**Peroxiredoxin (A0A287LAF9), Hordeum vulgare**

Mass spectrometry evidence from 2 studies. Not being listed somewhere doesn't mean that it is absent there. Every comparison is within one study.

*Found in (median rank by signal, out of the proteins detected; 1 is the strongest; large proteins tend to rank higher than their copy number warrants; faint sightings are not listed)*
  root — no. 450 of 1900 (1 study)
  root tip — no. 1200 of 3900 (1 study)
  shoot — no. 900 of 1800 (1 study)